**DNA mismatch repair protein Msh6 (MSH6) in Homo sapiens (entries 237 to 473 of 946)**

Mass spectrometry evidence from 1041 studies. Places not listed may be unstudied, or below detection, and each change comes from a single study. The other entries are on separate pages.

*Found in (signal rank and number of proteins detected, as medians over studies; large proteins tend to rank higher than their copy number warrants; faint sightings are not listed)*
- GAMG cells [#1100 of 7000 (2 studies, 920 to 1300)]
- AsPC-1 cells [#990 of 5300 (2 studies, 800 to 1200)]
- A375 cells [#1000 of 5900 (14 studies, middle half 660 to 1500)]
- H1299 cells [#1200 of 7300 (3 studies, 1200 to 1900)]
- OPM-2 cells [#1200 of 8100 (1 study)]
- urothelial cells (Homo sapiens with BK polyomavirus) [#1200 of 7500 (1 study)]
- CD34+ bone marrow cells [#880 of 4100 (1 study)]
- neuroblastoma cells [#710 of 2700 (2 studies, 700 to 730)]
- MDA-MB-435 cells [#620 of 2000 (1 study)]
- WPMY-1 cells [#760 of 3100 (1 study)]
- HEK293A cells [#920 of 4400 (1 study)]
- bone marrow plasma cells [#1100 of 5900 (1 study)]
- colon organoids [#1000 of 5400 (2 studies, 510 to 1500)]
- SK-MEL-2 cells [#1100 of 6600 (1 study)]
- neural progenitor cells [#1100 of 5700 (5 studies, 760 to 1100)]
- SeAx cells [#820 of 3500 (1 study)]
- retinal pigment epithelium [#1200 of 7100 (1 study)]
- epithelial cells [#760 of 2900 (1 study)]
- foreskin fibroblasts [#1200 of 7200 (1 study)]
- NCI-H1975 cells [#1100 of 5500 (2 studies, 840 to 1300)]
- mobilized peripheral blood CD34+ cells [#1300 of 8300 (1 study)]
- NB1 cells [#1300 of 8300 (2 studies, 970 to 1700)]
- induced neurons [#1200 of 6700 (4 studies, 990 to 2100)]
- LP-1 cells [#1300 of 8100 (1 study)]
- EA.hy926 cells [#1300 of 7900 (2 studies, 970 to 1600)]
- A549 cells (Homo sapiens with Severe acute respiratory syndrome coronavirus 2) [#930 of 4100 (4 studies, 710 to 1200)]
- H4 neuroglioma cells [#860 of 3500 (1 study)]
- U-87 MG cells [#1300 of 7400 (3 studies, 610 to 1700)]
- BT-474 cells [#1100 of 5800 (4 studies, 470 to 1600)]
- HFE cells [#600 of 1700 (1 study)]
- iPSC-derived neurons [#1200 of 6800 (6 studies, 450 to 2800)]
- OECM-1 cells [#1200 of 6700 (1 study)]
- HEK293T cells (Homo sapiens with Severe acute respiratory syndrome coronavirus 2) [#1100 of 5200 (1 study)]
- trophoblast stem cells [#1100 of 5200 (2 studies, 590 to 1500)]
- urothelial cells [#1300 of 7500 (1 study)]
- iPSC-derived astrocytes (Homo sapiens with JC polyomavirus) [#1300 of 7600 (1 study)]
- HPAC cells [#980 of 4300 (2 studies, 660 to 1300)]
- U251 cells [#1100 of 5400 (3 studies, 890 to 1600)]
- THP-1 cells [#1100 of 5000 (16 studies, middle half 860 to 1300)]
- LGG275 astrocytoma cells [#1100 of 5300 (1 study)]
- glioblastoma cells [#1200 of 6400 (5 studies, 460 to 3300)]
- Ramos cells [#1000 of 4500 (5 studies, 640 to 1600)]
- AML blasts [#1200 of 5800 (2 studies, 710 to 1600)]
- MCF-7 cells [#1000 of 4600 (32 studies, middle half 830 to 1200)]
- BJ-5ta cells [#1200 of 6400 (1 study)]
- THP-1 cells (Homo sapiens with Semliki Forest virus) [#1100 of 4900 (1 study)]
- diffuse intrinsic pontine glioma cells [#790 of 2600 (1 study)]
- luminal progenitor cells [#1200 of 5800 (1 study)]
- HaCaT cells [#1300 of 7100 (4 studies, 740 to 1800)]
- MRC-5 cells [#1100 of 4700 (2 studies, 790 to 1400)]
- pluripotent stem cell-derived neurons [#1000 of 4100 (1 study)]
- CaOV3 cells [#1100 of 5000 (1 study)]
- Calu-3 cells [#1400 of 7400 (2 studies, 680 to 2000)]
- HepG2 cells [#1300 of 6400 (18 studies, middle half 860 to 1400)]
- mesenchymal stem cells [#1300 of 6900 (2 studies, 1100 to 1600)]
- vertebra bone marrow [#1200 of 5400 (1 study)]
- SW1463 cells [#1500 of 8600 (1 study)]
- osteoblasts [#1300 of 7100 (1 study)]
- 451Lu cells [#1000 of 4000 (1 study)]
- RT-112 cells [#810 of 2600 (1 study)]
- OCI-AML3 cells [#1100 of 4300 (3 studies, 990 to 1600)]
- ABC-1 cells [#930 of 3300 (1 study)]
- RH36 cells [#1100 of 4300 (1 study)]
- H441 cells [#1400 of 7600 (3 studies, 1300 to 1600)]
- midbrain organoids [#1300 of 6300 (1 study)]
- T24 cells [#1200 of 5700 (3 studies, 240 to 1300)]
- CHLA-266 cells [#850 of 2700 (1 study)]
- Huh7 cells [#1400 of 7300 (10 studies, middle half 970 to 2000)]
- iPSC-derived cardiomyocytes [#1300 of 6100 (6 studies, 220 to 2500)]
- Huh1 cells [#1300 of 5900 (2 studies, 600 to 1900)]
- Hs 578T cells [#1200 of 5600 (2 studies, 790 to 1700)]
- MOLM-13 cells [#1300 of 5800 (3 studies, 1100 to 1500)]
- iPSC-derived retinal pigment epithelium [#1500 of 7600 (1 study)]
- C1R cells [#790 of 2200 (1 study)]
- T2 cells [#1200 of 4700 (1 study)]
- iPSC-derived cortical neurons [#1200 of 5500 (2 studies, 670 to 1800)]
- SUM159PT cells [#1300 of 5600 (5 studies, 820 to 3400)]
- MRC-5 cells (Homo sapiens with Simian adenovirus Y25 with Severe acute respiratory syndrome coronavirus 2) [#1300 of 5900 (1 study)]
- choroid plexus organoids [#1300 of 6300 (1 study)]
- PC-3 and PC-3M cells [#870 of 2600 (1 study)]
- pleura [#1300 of 5500 (1 study)]
- hCMEC/D3 cells [#1300 of 5500 (2 studies, 580 to 1900)]
- HT-29 cells [#1400 of 7100 (6 studies, 870 to 2400)]
- CD4+ T cells [#1500 of 7700 (3 studies, 930 to 2000)]
- WM-266-4 cells [#850 of 2500 (1 study)]
- SK-OV-3 cells [#1200 of 4800 (3 studies, 1100 to 1800)]
- ARPE-19 cells [#1400 of 6600 (2 studies, 620 to 2200)]
- A1847 cells [#1100 of 4400 (1 study)]
- pancreatic duct-like organoids [#1200 of 5200 (2 studies, 950 to 1500)]
- dermal microvascular endothelial cells [#1400 of 6700 (2 studies, 1300 to 1600)]
- WM239A cells [#1500 of 7200 (1 study)]
- HCT116 cells [#1300 of 5300 (33 studies, middle half 810 to 1600)]
- AC16 cells (Homo sapiens with Severe acute respiratory syndrome coronavirus 2) [#1100 of 4400 (1 study)]
- BT-20 cells [#1300 of 6000 (2 studies, 580 to 2100)]
- mesangial cells [#1400 of 6800 (1 study)]
- MV4-11 cells [#1400 of 6300 (6 studies, 640 to 2200)]
- SK-N-BE(2) cells [#1400 of 6600 (2 studies, 700 to 2100)]
- LNCaP-abl cells [#770 of 1900 (1 study)]
- NCI-H2030 cells [#1300 of 5600 (2 studies)]
- OMM2.5 cells [#1000 of 3400 (1 study)]
- HSMM-C3 cells [#1200 of 4100 (1 study)]
- NIH:OVCAR-3 cells [#1300 of 4900 (1 study)]
- CD8+ CAR-T cells [#1400 of 6400 (1 study)]
- hematopoietic stem cells [#1100 of 3500 (1 study)]
- fibroblasts [#1500 of 7000 (4 studies, 570 to 2000)]
- OVSAHO cells [#1300 of 5000 (1 study)]
- SiHa cells (Homo sapiens with Human papillomavirus type 16) [#1200 of 3900 (1 study)]
- HBEC3-KT cells [#1300 of 4600 (1 study)]
- hTERT RPE-1 cells [#1600 of 7100 (3 studies, 490 to 2100)]
- OVCAR-3 cells [#1700 of 8700 (2 studies, 1300 to 2100)]
- T47D cells [#1300 of 4800 (7 studies, 540 to 2200)]
- AMO-1 cells [#1200 of 3900 (2 studies, 620 to 1700)]
- ES-2 cells [#1300 of 4800 (1 study)]
- HMC3 cells [#1700 of 8100 (2 studies, 600 to 2800)]
- A549-ACE2 cells (Homo sapiens with Severe acute respiratory syndrome-related coronavirus) [#1400 of 5700 (1 study)]
- SQ20B cells [#1100 of 3200 (1 study)]
- MDA-MB-231 cells [#1200 of 4300 (38 studies, middle half 810 to 1500)]
- bone marrow mesenchymal stem cells [#1400 of 5500 (2 studies, 960 to 1900)]
- HD-MB03 cells [#1300 of 4300 (2 studies, 1200 to 1300)]
- H460 cells [#1300 of 4800 (2 studies, 810 to 1800)]
- frontal lobe [#1000 of 3000 (1 study)]
- SK-N-SH cells (Homo sapiens with Japanese encephalitis virus) [#1100 of 3200 (1 study)]
- KURAMOCHI cells [#1400 of 5100 (1 study)]
- leukemic stem/progenitor cells [#1700 of 7800 (1 study)]
- SK-BR-3 cells [#1400 of 5600 (3 studies, 570 to 2300)]
- peripheral blood AML blasts [#1400 of 5500 (1 study)]
- NALM-6 cells [#1700 of 8100 (1 study)]
- SK-N-SH cells (Homo sapiens with West Nile virus) [#1100 of 3200 (1 study)]
- lung [#1800 of 8800 (3 studies, 1700 to 3800)]
- SK-N-SH cells [#1100 of 3300 (1 study)]
- peripheral blood leukemia cells [#1500 of 5600 (3 studies, 1400 to 1500)]
- peripheral blood leukocytes [#1300 of 4100 (1 study)]
- ACHN cells [#1200 of 3400 (1 study)]
- RPTEC/TERT1 cells [#1200 of 3300 (2 studies, 590 to 1700)]
- KM12 cells [#1500 of 5500 (2 studies, 1300 to 1700)]
- imBMEP-A cells [#1200 of 3500 (1 study)]
- N/TERT keratinocytes [#1400 of 4700 (1 study)]
- double-positive cells [#1500 of 5800 (1 study)]
- low-grade serous ovarian carcinoma cell lines [#1500 of 5500 (1 study)]
- ACH-3P cells [#1000 of 2600 (1 study)]
- NCI-H292 cells [#1600 of 6000 (1 study)]
- thymus [#1100 of 3100 (1 study)]
- skeletal muscle [#1500 of 4900 (2 studies, 760 to 2100)]
- HMy2.C1R cells [#1800 of 7700 (1 study)]
- ovarian tumor [#1800 of 7300 (3 studies, 1000 to 2300)]
- activated CD4+ T cells [#1200 of 3400 (1 study)]
- OCI-AML2 cells [#1500 of 5200 (2 studies, 1300 to 1700)]
- cortical plate [#1100 of 2600 (1 study)]
- Caki-1 cells [#1100 of 2800 (2 studies, 960 to 1300)]
- iPSC-derived myoblasts [#1600 of 5700 (1 study)]
- melanoma [#1800 of 7400 (2 studies, 770 to 2900)]
- prostate cancer organoids [#1800 of 7100 (1 study)]
- peripheral blood mononuclear cells [#1700 of 6100 (4 studies, 1200 to 4200)]
- LS174T cells [#1500 of 4700 (2 studies, 1400 to 1500)]
- HFFF2 cells (Homo sapiens with Human betaherpesvirus 5) [#1800 of 6800 (1 study)]
- MCF10A cells [#1600 of 6000 (8 studies, middle half 1500 to 1900)]
- RPE1 cells [#1200 of 3000 (5 studies, 760 to 2500)]
- DKFZ-BT40 cells [#1600 of 5600 (1 study)]
- KM12L4a cells [#1600 of 5600 (1 study)]
- EGI-1 cells [#1600 of 5800 (1 study)]
- epidermis [#870 of 1600 (2 studies, 350 to 1400)]
- teratoma [#1300 of 3400 (1 study)]
- Panc-1 cells [#1700 of 6200 (6 studies, 800 to 2200)]
- cancer-associated fibroblasts [#1800 of 6700 (2 studies, 1100 to 2500)]
- brain organoids (Homo sapiens with Oropouche virus) [#1600 of 5200 (1 study)]
- H4 cells [#1600 of 5100 (1 study)]
- kidney tubular epithelial cells [#2100 of 9200 (1 study)]
- SCC61 cells [#1300 of 3300 (1 study)]
- ECRF24 cells [#1300 of 3300 (1 study)]
- UMRC-2 cells [#1100 of 2400 (1 study)]
- JHOC-5 cells [#1800 of 6900 (2 studies, 1700 to 2000)]
- MO3.13 cells [#960 of 1800 (4 studies, 470 to 1400)]
- DU145 cells [#1800 of 6200 (2 studies, 1700 to 1800)]
- neurons [#1700 of 5800 (1 study)]
- NCI-H1650 cells [#1300 of 3300 (1 study)]
- pelvis [#1700 of 5400 (1 study)]
- SK-MEL-239 cells [#1600 of 4700 (1 study)]
- enteroids [#1800 of 6300 (1 study)]
- iPSC-derived neural stem cells (Homo sapiens with Dengue virus) [#900 of 1500 (1 study)]
- brain endothelial cells [#2200 of 8500 (1 study)]
- Huh7 xenograft tumor (Homo sapiens with Mus musculus) [#1600 of 4400 (1 study)]
- induced regulatory T cells [#1400 of 3500 (1 study)]
- OCI cells [#1300 of 2900 (1 study)]
- triple-negative breast cancer cells [#1100 of 2300 (1 study)]
- placenta barrier model [#2000 of 7000 (1 study)]
- iPSC-derived cardioids [#1600 of 4600 (1 study)]
- BeWo b30 cells [#1500 of 4000 (1 study)]
- OE33 cells [#1600 of 4600 (2 studies, 980 to 2200)]
- glioblastoma stem cells [#1300 of 2900 (2 studies, 890 to 1700)]
- podocytes [#1200 of 2700 (2 studies)]
- BE(2)-C cells [#1800 of 5400 (2 studies, 1300 to 2300)]
- iPSC-derived neural stem cells [#930 of 1500 (1 study)]
- differentiated SH-SY5Y cells [#880 of 1300 (1 study)]
- 786-O cells [#980 of 1600 (1 study)]
- JSQ-3 cells [#1400 of 3300 (1 study)]
- pelvis bone marrow [#1800 of 5500 (1 study)]
- SW48 cells [#1400 of 3400 (1 study)]
- THP-1 macrophages (Homo sapiens with Vaccinia virus) [#2100 of 7200 (1 study)]
- naive T cells [#1800 of 5400 (1 study)]
- 143B cells [#1700 of 4500 (1 study)]
- HFF-1 cells (Homo sapiens with Human betaherpesvirus 5) [#1800 of 5100 (1 study)]
- bone marrow leukemic blasts [#1200 of 2200 (1 study)]
- keratinocytes [#1600 of 4300 (3 studies, 1000 to 2200)]
- HK-2 cells [#1700 of 4600 (2 studies, 930 to 2400)]
- T cells [#1600 of 4000 (5 studies, 150 to 2000)]
- NCI-H838 cells [#1400 of 3100 (1 study)]
- PC-3 cells [#1900 of 5800 (10 studies, middle half 1200 to 2200)]
- KM12C cells [#2100 of 6800 (1 study)]
- H1792 cells [#1400 of 2900 (1 study)]
- low-density neutrophils [#1400 of 3200 (1 study)]
- Caco-2 cells [#1800 of 5200 (5 studies, 530 to 3100)]
- iPSC-derived neural stem cells (Homo sapiens with Zika virus) [#980 of 1500 (1 study)]
- stem cell-derived islets [#1700 of 4700 (1 study)]
- kidney organoids [#1600 of 3800 (2 studies, 1500 to 1700)]
- endometrium [#1600 of 4000 (1 study)]
- EBC-1 cells [#2200 of 7100 (1 study)]
- hepatic progenitor cells [#1500 of 3400 (1 study)]
- CD4+ CAR-T cells [#1900 of 5100 (1 study)]
- VL-17A cells [#2100 of 6100 (1 study)]
- HFF-1 cells [#1900 of 5400 (3 studies, 1500 to 2400)]
- MCF7-TR cells [#1500 of 3100 (1 study)]
- pancreatic neuroendocrine neoplasm [#2200 of 7000 (1 study)]
- CD8+ T cells [#1400 of 2900 (1 study)]
- Caki-2 cells [#1500 of 3300 (1 study)]
- memory T cells [#2000 of 5500 (1 study)]
- UPMM3 cells [#1500 of 3200 (1 study)]
- ovarian carcinoma [#1800 of 4400 (1 study)]
- HUVEC [#2200 of 6500 (5 studies, 2000 to 2700)]
- trophectoderm stem cells [#1500 of 3000 (1 study)]
- SUIT-2 cells [#1300 of 2300 (2 studies)]
- bone marrow stromal stem cells [#1700 of 3700 (1 study)]
- patient-derived tumoroids [#2200 of 6600 (1 study)]
- aortic endothelial cells [#2500 of 8600 (1 study)]
- SCaBER cells [#2000 of 5400 (1 study)]
- prostate tumor orthograft (Homo sapiens with Mus musculus) [#1500 of 3100 (1 study)]
- vertebra [#2100 of 5700 (1 study)]
- colon cancer cells [#2200 of 6100 (1 study)]